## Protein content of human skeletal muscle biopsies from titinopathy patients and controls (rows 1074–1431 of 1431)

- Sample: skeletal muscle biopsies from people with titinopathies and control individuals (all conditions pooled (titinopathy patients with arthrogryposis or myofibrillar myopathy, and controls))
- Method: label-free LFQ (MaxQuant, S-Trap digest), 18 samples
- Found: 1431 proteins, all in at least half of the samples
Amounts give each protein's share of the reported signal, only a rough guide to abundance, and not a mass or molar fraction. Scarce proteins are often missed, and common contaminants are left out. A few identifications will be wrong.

rank	gene	amount (ppm)
1074	NAPA	29
1075	ENDOG	29
1076	TUBA8	29
1077	CMYA5	29
1078	TECR	29
1079	IGHV3-30-5/IGHV3-30/IGHV3-23	29
1080	TPM4	29
1081	CACNG1	29
1082	FAHD1	29
1083	QARS1	29
1084	FECH	29
1085	TLN2	29
1086	CRKL	28
1087	PLIN1	28
1088	RRAS2	28
1089	FUS/TAF15	28
1090	MTAP	28
1091	HNRNPDL	28
1092	RPS27/RPS27L	28
1093	BCAP31	28
1094	ANP32A	28
1095	RPL30	28
1096	PPP1R3A	28
1097	PGLYRP2	27
1098	PYGB	27
1099	NAMPT	27
1100	SNRPD1	27
1101	HEBP1	27
1102	ATP6V1A	27
1103	AKR1C2	27
1104	SURF4	27
1105	SFPQ	27
1106	AIMP1	26
1107	GET3	26
1108	PRKAG1	26
1109	ACSL3	26
1110	RPL35	26
1111	CAP1	26
1112	MCTS1/MCTS2	26
1113	MATR3	26
1114	GGCT	26
1115	CTSG	26
1116	OCIAD1	26
1117	IMPDH2	26
1118	PPM1A	26
1119	LDHD	26
1120	GARS1	26
1121	CNDP2	26
1122	ALDH1L1	26
1123	RPL10	26
1124	TMEM109	25
1125	NDUFB11	25
1126	ACY1	25
1127	EPB42	25
1128	SNTB2	25
1129	PGRMC2	25
1130	ARHGDIB	25
1131	ACOT9	25
1132	ARPC2	25
1133	YWHAQ	25
1134	FBN2	25
1135	OPA1	25
1136	PRKAB2	25
1137	GSTZ1	25
1138	TARDBP	25
1139	TCAF1	25
1140	VPS35	25
1141	ECPAS	25
1142	RPL19	25
1143	ABLIM1	24
1144	PAFAH1B2	24
1145	PON1	24
1146	HSD17B8	24
1147	ERP29	24
1148	APEX1	24
1149	XPO1	24
1150	MAPK1	24
1151	SLC25A5	24
1152	PTGES3	24
1153	SNCA	24
1154	RPS23	24
1155	PHKB	24
1156	STRAP	24
1157	RPS24	24
1158	DCTN2	23
1159	PRDX4	23
1160	RANBP1	23
1161	AFG3L2	23
1162	NNMT	23
1163	ARPC5L	23
1164	RPL23A	23
1165	SERPINH1	23
1166	PALLD	23
1167	C9	23
1168	PPA2	23
1169	LYPLAL1	23
1170	NIT2	23
1171	STUB1	23
1172	RRAS	23
1173	DHX9	23
1174	RPL18	23
1175	GPX3	22
1176	RBP4	22
1177	CES2	22
1178	COQ10A	22
1179	RPL18A	22
1180	CUL5	22
1181	ILK	22
1182	ACAA1	21
1183	CLIC4	21
1184	C4B	21
1185	LASP1	21
1186	SEC22B	21
1187	PLS3	21
1188	FN3K	21
1189	RPS6KA3	21
1190	ATP6V1B2	21
1191	RPL26/RPL26L1	21
1192	ADD1	21
1193	ADPRS	21
1194	MYH10	21
1195	CPNE3	21
1196	PRXL2A	21
1197	EMD	21
1198	EIF3B	21
1199	C4A	21
1200	EHD1	21
1201	LAMP1	21
1202	EIF3C/EIF3CL	20
1203	GNPDA1/GNPDA2	20
1204	ARCN1	20
1205	SYNC	20
1206	AHCYL2/AHCYL1	20
1207	EIF3J	20
1208	PTMA	20
1209	CLIC1	20
1210	SERPIND1	20
1211	HPRT1	20
1212	PSMD12	20
1213	APOA4	20
1214	FAH	20
1215	SMTNL2	20
1216	SNRPD3	20
1217	MAPRE1	20
1218	FDPS	20
1219	SNRPD2	20
1220	SARS1	19
1221	PAICS	19
1222	SUCLG2	19
1223	DDX6	19
1224	ATP1B4	19
1225	IGKV4-1	19
1226	TINAGL1	19
1227	NT5C	19
1228	DNM2/DNM1	19
1229	DDI2	19
1230	FERMT2	19
1231	EIF3E	19
1232	HMBS	18
1233	MAT2A	18
1234	SYNJ2BP	18
1235	JCHAIN	18
1236	FMOD	18
1237	RPL28	18
1238	CPPED1	18
1239	SNTB1	18
1240	H1-2	18
1241	UROD	18
1242	DDX19A/DDX19B	18
1243	SORBS1	18
1244	MT-ND4	18
1245	GNAS	18
1246	NARS1	17
1247	CAVIN3	17
1248	MYOC	17
1249	RTCA	17
1250	ERP44	17
1251	AP2M1	17
1252	COPS8	17
1253	TIMM50	17
1254	IMPA2	17
1255	RPIA	16
1256	METAP2	16
1257	CILP2	16
1258	NME1	16
1259	ANXA3	16
1260	NEDD8	16
1261	MYL4	16
1262	HNRNPH1	16
1263	PNP	16
1264	PPIF	16
1265	GALM	16
1266	CPNE1	16
1267	CSNK2A3/CSNK2A1	16
1268	ITGB1BP2	16
1269	SRSF2/SRSF8	16
1270	MFAP5	16
1271	CD81	16
1272	UBE2I	15
1273	LAMA4	15
1274	SNX3	15
1275	CTSB	15
1276	NAPRT	15
1277	NQO2	15
1278	SIRT5	15
1279	CNN3	15
1280	SH3GLB1	15
1281	COBL	15
1282	MYH11	15
1283	HNRNPA0	15
1284	CARNS1	15
1285	EIF3A	15
1286	UBE2K	14
1287	EFEMP1	14
1288	SEPTIN2	14
1289	DYNC1I2	14
1290	SLC27A1	14
1291	PDCD6	14
1292	SDCBP	14
1293	SYPL1	14
1294	LRRC39	14
1295	SRSF1	13
1296	MYH8	13
1297	CAST	13
1298	AP2A1/AP2A2	13
1299	C1QA	13
1300	NAGK	13
1301	RNPEP	13
1302	PARVB	13
1303	ARHGAP1	13
1304	ANKRD1	13
1305	EIF4G2	13
1306	NUCKS1	13
1307	CACYBP	13
1308	FBLN2	13
1309	CTBP1/CTBP2	13
1310	PPP2R5A	12
1311	VAT1	12
1312	HSD17B4	12
1313	IGFN1	12
1314	COL6A6	12
1315	CLEC3B	12
1316	C1QC	12
1317	ACSS1	12
1318	GLIPR2	12
1319	HP1BP3	12
1320	GSPT2/GSPT1	12
1321	RBP1	12
1322	PERM1	12
1323	UFM1	12
1324	XPNPEP1	12
1325	TSN	11
1326	GMPR	11
1327	PPBP	11
1328	YBX1	11
1329	SNRPA	11
1330	PTPN11	11
1331	ARPC5	11
1332	AP1B1	11
1333	MLEC	11
1334	ISOC1	11
1335	PTBP1	11
1336	SEC13	11
1337	ABI3BP	11
1338	EIF3M	11
1339	TKFC	11
1340	LGALS3	11
1341	DYNLL2/DYNLL1	10
1342	APPL1	10
1343	SRSF7	10
1344	PARVA	10
1345	FLNB	10
1346	EIF4A1	10
1347	CAPZA1	10
1348	PMPCB	9.9
1349	COL12A1	9.9
1350	HNRNPAB	9.9
1351	HMGCL/HMGCLL1	9.9
1352	AFM	9.9
1353	H1-10	9.8
1354	NEK9	9.7
1355	KCTD12	9.7
1356	CYRIB	9.7
1357	RBMX/RBMXL1	9.6
1358	TNPO1	9.6
1359	FASN	9.5
1360	TIMM44	9.4
1361	SERPINA6	9.4
1362	ILF3	9.3
1363	DSP	9.3
1364	FAHD2A/FAHD2B	9.2
1365	PALMD	9.1
1366	C1QB	9.1
1367	NTMT1	9
1368	HLA-B	8.9
1369	PDXK	8.9
1370	ETF1	8.8
1371	IGHV3-74/IGHV3-66/IGHV3-30-3/…	8.7
1372	VARS1	8.6
1373	MAPRE3	8.5
1374	CUL3	8.5
1375	ZYX	8.5
1376	DDX17	8.5
1377	SNRNP200	8.4
1378	LMNB1	8.4
1379	SUGT1	8.4
1380	HLA-A	8.4
1381	DYNC1LI1	8.3
1382	GCLM	8.3
1383	NIBAN1	8.3
1384	PPM1B	8.1
1385	IQGAP1	7.9
1386	FSCN1	7.8
1387	FTL	7.7
1388	ELAVL1	7.4
1389	MVP	7.3
1390	NDRG1	7.2
1391	PSMD5	7
1392	SARNP	6.9
1393	U2AF1L4/U2AF1	6.7
1394	SEPTIN11	6.4
1395	HLA-DRA	6.4
1396	VWF	6.3
1397	MYL9	6.3
1398	SEC23A	6.2
1399	GNA11	6.1
1400	SCP2	6
1401	PRMT1	5.6
1402	EPB41L2	5.4
1403	ESYT2	5.3
1404	TFRC	5.3
1405	MLF2	4.9
1406	TXNDC5	4.7
1407	CTTN	4.7
1408	RUVBL1	4.5
1409	HNRNPF	4.4
1410	SAMHD1	4.4
1411	COPA	4.3
1412	KERA	4.2
1413	CAPG	4.2
1414	TUBB6	3.9
1415	BCAM	3.8
1416	PITHD1	3.8
1417	DDAH2	3.4
1418	PDIA4	3.1
1419	SQSTM1	2.9
1420	LPP	2.9
1421	DBN1	2.4
1422	EMILIN1	2.3
1423	RBBP4/RBBP7	2.3
1424	NONO	2.3
1425	GGT5	2
1426	GART	1.8
1427	PRG2	1.5
1428	CKAP4	1.3
1429	PRKDC	1.2
1430	CNN1	0.74
1431	PARP1	0.67